Title: CAMTA6 (Calmodulin-binding transcription activator 6), Arabidopsis thaliana

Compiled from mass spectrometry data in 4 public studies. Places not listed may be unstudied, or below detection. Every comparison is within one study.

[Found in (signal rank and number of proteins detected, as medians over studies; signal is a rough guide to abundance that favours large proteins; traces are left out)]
* cell suspension culture | #3200 of 4800 (1 study)
* whole plant | #5600 of 10000 (1 study)

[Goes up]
* Arabidopsis thaliana cell suspension cultures | light-grown vs dark-grown | 1.6x (n=4)

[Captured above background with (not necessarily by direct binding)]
* anti-HA immunoprecipitates from Arabidopsis thaliana seedlings | 3HA-FBW2 pull-down in ago1-27 mutant vs Col-0 control | quantified only in FBW2 in ago1-27 (n=4)

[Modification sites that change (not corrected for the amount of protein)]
* S144 phosphorylation (Q9LSP8): Arabidopsis thaliana suspension cell cultures | phosphate vs phosphate-starved | 2.6x higher (n=4)